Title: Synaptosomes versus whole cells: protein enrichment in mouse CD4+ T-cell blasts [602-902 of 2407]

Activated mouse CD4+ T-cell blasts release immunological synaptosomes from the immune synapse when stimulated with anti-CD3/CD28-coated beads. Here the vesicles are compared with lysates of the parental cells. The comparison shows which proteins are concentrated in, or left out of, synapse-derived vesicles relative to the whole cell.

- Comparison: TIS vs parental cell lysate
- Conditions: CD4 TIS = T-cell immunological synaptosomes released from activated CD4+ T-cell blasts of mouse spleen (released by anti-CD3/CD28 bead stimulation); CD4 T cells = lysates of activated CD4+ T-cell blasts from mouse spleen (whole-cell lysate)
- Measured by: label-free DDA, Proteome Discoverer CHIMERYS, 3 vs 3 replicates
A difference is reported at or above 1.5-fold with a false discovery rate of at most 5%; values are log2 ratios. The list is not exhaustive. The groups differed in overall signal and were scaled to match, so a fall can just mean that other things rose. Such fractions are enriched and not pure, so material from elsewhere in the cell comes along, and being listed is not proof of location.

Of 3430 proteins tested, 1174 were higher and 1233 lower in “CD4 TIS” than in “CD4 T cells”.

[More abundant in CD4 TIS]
Gene	Log2 ratio
Dstn	+4.9
Gnai3	+4.9
Cyfip2	+4.9
Itgb1	+4.8
Itgb2	+4.8
Ccny	+4.8
Gpc1	+4.8
Hras	+4.8
Ifng	+4.8
Ptprcap	+4.8
Chmp1b1	+4.8
Ehd1	+4.8
P10404	+4.8
Dlg1	+4.8
H2-K1	+4.8
Cyth4	+4.8
Pals2	+4.8
Tk1	+4.8
Niban2	+4.8
Pi4ka	+4.8
Slamf7	+4.8
Irgm2	+4.8
Lrrc32	+4.8
Rab8b	+4.8
Traf5	+4.7
Myo1g	+4.7
Cd44	+4.7
Gipc1	+4.7
Mark2	+4.7
Mink1	+4.7
Serinc3	+4.7
Map4k4	+4.7
Cyfip1	+4.7
Tmc8	+4.7
Gnb1	+4.7
Stk10	+4.7
Icam1	+4.7
Gnai2	+4.6
Dgkd	+4.6
Atp2b1	+4.6
Cmtm6	+4.6
Sec24a	+4.6
Abcc4	+4.6
Ralb	+4.6
Tmc6	+4.6
Cd84	+4.6
Rap1b	+4.6
Tgfbr2	+4.5
Ncstn	+4.5
Rab22a	+4.5
Igsf8	+4.5
Plp2	+4.5
Atp1a1	+4.5
Chmp5	+4.5
Slc3a2	+4.5
Gna11	+4.5
Pdlim2	+4.5
Ist1	+4.5
Ltb4r	+4.5
Slc35f2	+4.4
Dock10	+4.4
Ptprc	+4.4
Ifnar2	+4.4
Slc38a2	+4.4
Notch2	+4.4
Atp11b	+4.4
Eeig1	+4.4
Plxnb2	+4.4
Calhm6	+4.4
Gprin3	+4.4
Mrps25	+4.4
Dag1	+4.4
Sla	+4.3
Pkn2	+4.3
Srp9	+4.3
H2-D1	+4.3
Nras	+4.3
Slc1a4	+4.3
Zdhhc8	+4.3
Hvcn1	+4.3
Dicer1	+4.3
Prkch	+4.3
Gpr171	+4.3
Jak1	+4.3
Cpm	+4.3
Ifitm3	+4.3
Slamf1	+4.2
Maff	+4.2
Erbin	+4.2
Exoc2	+4.2
Rasgrp2	+4.2
P2rx7	+4.2
Vps28	+4.2
Sema4a	+4.2
Capn5	+4.2
Dtnb	+4.2
Ptprj	+4.1
Cpne2	+4.1
Clic1	+4.1

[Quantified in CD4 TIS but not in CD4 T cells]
Gene	Replicates detected
Ccr2	3/3
Clcn4	3/3
Spast	3/3
Arl13b	3/3
Plac8	3/3
Raf1	3/3

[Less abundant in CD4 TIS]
Symbol	Log2 ratio
H4c1	-3.5
Snrpa	-3.5
Hnrnpa0	-3.4
Rbm25	-3.4
H2bc9	-3.4
Wdr12	-3.4
Csnk2a2	-3.4
Rps19	-3.4
Nle1	-3.4
Anp32b	-3.4
Rfc1	-3.4
Sf3a1	-3.4
Lbr	-3.4
Pcna	-3.4
Nasp	-3.4
Mcmbp	-3.4
Dhx15	-3.4
Nxf1	-3.4
Hnrnpc	-3.3
Uba2	-3.3
Mapre2	-3.3
Nono	-3.3
Srpk1	-3.3
Nudt21	-3.3
Hnrnpd	-3.3
Ndufb6	-3.3
Nol9	-3.3
Pspc1	-3.3
Tardbp	-3.3
Hnrnpm	-3.3
Ilf2	-3.3
Ccar1	-3.3
Ppm1g	-3.3
Tubgcp3	-3.3
Pygl	-3.3
Eif2d	-3.3
Ddx47	-3.3
Dnm1l	-3.3
Rfc5	-3.3
Lrpprc	-3.2
Nup107	-3.2
Ero1a	-3.2
Thop1	-3.2
Stag2	-3.2
Sumo1	-3.2
Fau	-3.2
Trmt112	-3.2
Pdhb	-3.2
Cycs	-3.2
Hnrnpf	-3.2
Mcm3	-3.2
Dcps	-3.2
Skic3	-3.2
Decr1	-3.2
Man2a1	-3.2
Rcc2	-3.2
Psme3	-3.1
Eif3m	-3.1
Ssb	-3.1
Txndc5	-3.1
U2af1	-3.1
Snrpb	-3.1
Hyou1	-3.1
Pds5a	-3.1
Mthfd1l	-3.1
Emc3	-3.1
Eftud2	-3.1
Rpa2	-3.1
Grwd1	-3.1
Gm2a	-3.1
Top2a	-3.1
Pc	-3.1
Hspa9	-3.1
Ikzf1	-3.1
Scfd1	-3.1
Tubal3	-3.1
Samm50	-3.1
Usp15	-3.0
Skic8	-3.0
Rpl38	-3.0
Eif1	-3.0
Hnrnph1	-3.0
Snw1	-3.0
Eif4a3	-3.0
Emc1	-3.0
Atp5mf	-3.0
Cs	-3.0
Ndst1	-3.0
Nudt16l1	-3.0
Hadhb	-3.0
Smc3	-2.9
Mbd3	-2.9
Mcm6	-2.9
Plrg1	-2.9
Ilf3	-2.9
Ssu72	-2.9
Fen1	-2.9
Hells	-2.9

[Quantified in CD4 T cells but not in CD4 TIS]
Gene	Replicates detected
Nek9	3/3
Man1a1	3/3
Lrrfip1	3/3
Pold3	3/3
Ccdc124	3/3
Fads1	3/3
Cox6b1	3/3
Timm23	3/3
Thyn1	3/3
Hpf1	3/3
Mfap1a	3/3
Fbxl8	3/3
Hexim1	3/3
Selenoh	3/3
Trmt5	3/3
Ints9	3/3
Acot13	3/3
Dnajc11	3/3
Rtf2	3/3
Fdxr	3/3
Snrpg	3/3
Spag9	3/3
Egr2	3/3
Srsf9	3/3
Rrbp1	3/3
Dhrs7	3/3
Tra2a	3/3
Abt1	3/3
Gadd45gip1	3/3
Mrpl12	3/3
Nosip	3/3
Setd2	3/3
Chaf1a	3/3
Hypk	3/3
Tm9sf4	3/3
Pced1b	3/3
Erh	3/3
Golga3	3/3
Vps11	3/3
Rgn	3/3
Ranbp9	3/3
Mrpl14	3/3
Slc25a20	3/3
Sgpl1	3/3
Armc1	3/3
Rbsn	3/3
Cers2	3/3
Ccdc86	3/3
Trim33	3/3
Scyl2	3/3
Mecr	3/3
Elovl5	3/3
Scpep1	3/3
Auh	3/3
Hint2	3/3
Nfu1	3/3
Eef1a2	3/3
Guf1	3/3
Skic2	3/3
Fosl1	3/3
Actr1b	3/3
Ncoa5	3/3
Brd1	3/3
Slmap	3/3
Nusap1	3/3
Mrpl17	3/3
Nrf1	3/3
Suv39h1	3/3
Fam76b	3/3
Rbm26	3/3
Dync1i2	3/3
Dpy19l3	3/3
Cenpv	3/3
Faf2	3/3
Orc4	3/3
Ptrh2	3/3
Gtf2f1	3/3
Prkrip1	3/3
Ptpn9	3/3
Lsm11	3/3
Pcnp	3/3
Chtop	3/3
Ints4	3/3
Psrc1	3/3
Polr2f	3/3
Rrp15	3/3
Leo1	3/3
Amph	3/3
Ndufa11	3/3
Anapc2	3/3
Sts	3/3
Txnl4a	3/3
Vps51	3/3
Mrps24	3/3
Ints10	3/3
Paat	3/3
Cpsf7	3/3
Ciao3	3/3